**Metabolites in supragingival dental plaque from caries-free adults (LC-MS, positive ion mode)**

Supragingival plaque, the bacterial biofilm on tooth surfaces above the gumline, was scraped from several teeth of adults with no active caries, before they began a study toothpaste. Plaque holds metabolites from its bacterial community as well as from saliva and gingival fluid. Polar small molecules were profiled by reversed-phase liquid chromatography and Orbitrap mass spectrometry in positive ion mode.

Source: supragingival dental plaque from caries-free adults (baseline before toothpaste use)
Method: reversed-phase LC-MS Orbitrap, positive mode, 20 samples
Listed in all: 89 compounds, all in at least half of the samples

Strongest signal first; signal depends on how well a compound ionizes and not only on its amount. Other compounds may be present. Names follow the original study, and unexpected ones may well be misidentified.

1. Betaine
2. Glycerol
3. Citrulline
4. Valine or 5-Aminopentanoic acid or Norvaline
5. Proline
6. Choline
7. gamma-Butyrobetaine
8. Carnitine
9. Methionine sulfoxide
10. N-Acetylputrescine
11. Picolinic acid
12. Aspartic acid
13. Hypoxanthine
14. Adenine
15. Stachydrine
16. Leucine
17. Creatine
18. Glycerol 3-phosphate
19. Phenylalanine
20. Glycerophosphocholine
21. Isoleucine
22. Alanine or Sarcosine
23. Threonine or Homoserine
24. Phosphocholine
25. Glutamine
26. Uracil
27. Guanine
28. Tryptophan
29. N-alpha-Acetyllysine
30. Cytosine
31. N-Formylkynurenine
32. Urocanic acid
33. 2-Aminoadipic acid or N-Methylglutamic acid
34. Serine
35. N-Acetylneuraminic acid
36. Uric acid
37. Methionine — found in 17 of 20
38. N-Acetylglutamic acid
39. Adenosine
40. Cytidine
41. Pantothenic acid
42. N-Formyl-5-hydroxykynurenamine
43. Glycine
44. Phenethylamine
45. Pipecolic acid
46. Leucylproline
47. Thymine
48. Hexose 6-phosphate
49. Dihydroxyacetone phosphate
50. Glycylleucine
51. N-Acetylaspartic acid
52. 2-Phosphoglyceric acid
53. Succinic acid
54. Ribose
55. Phosphoenolpyruvic acid
56. N6,N6,N6-Trimethyllysine
57. Hexose disaccharide — found in 19 of 20
58. Pyridoxal
59. Histamine
60. trans-Cinnamic acid
61. N-Acetylarginine
62. Sulcatol
63. Methyl beta-D-galactoside
64. Citric acid
65. Propionylcarnitine
66. 1,2-Benzisothiazolin-3-one
67. Diphenylamine
68. Citramalic acid
69. Sphingosine
70. Deoxyuridine
71. Glutathione disulfide — found in 19 of 20
72. Lactic acid
73. CAR 4:0
74. Palmitoleic acid
75. Camphor
76. Salsolinol
77. LPC 16:0
78. Anthranilic acid or 4-Aminobenzoic acid
79. CAR 5:0
80. Norephedrine
81. N1-Methyl-4-pyridone-5-carboxamide — found in 19 of 20
82. Dopamine
83. Cyclic ADP-ribose — found in 19 of 20
84. LPE 18:0 — found in 14 of 20
85. LPC 18:1 — found in 19 of 20
86. Salicylamide
87. N1-Methyl-2-pyridone-5-carboxamide — found in 18 of 20
88. LPC 18:2 — found in 19 of 20
89. LPC 18:0 — found in 18 of 20

Small osmolytes and amines such as betaine, choline, gamma-butyrobetaine and carnitine rank high alongside free amino acids and nucleobases. Citrulline is prominent, consistent with the arginine deiminase pathway that oral streptococci use to turn arginine into citrulline, ornithine and ammonia. Several annotations rest on mass alone and may be isomers of the named compound.